== SPBC1198.05 – Guanylate kinase, Schizosaccharomyces pombe ==

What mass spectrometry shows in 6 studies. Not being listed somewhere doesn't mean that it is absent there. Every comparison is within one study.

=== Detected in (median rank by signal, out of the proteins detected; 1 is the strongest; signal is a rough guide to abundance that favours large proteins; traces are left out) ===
cultured cells: no. 700 of 1800 (4 studies, 580 to 880)

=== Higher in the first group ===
phosphate starvation for 12 h vs phosphate-replete medium [culture medium of Schizosaccharomyces pombe cells grown in defined synthetic medium for 12 h]: 2.1-fold (n=3)

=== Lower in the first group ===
phosphate-free medium for 24 h vs before starvation [Schizosaccharomyces pombe whole-cell lysates]: 1.4-fold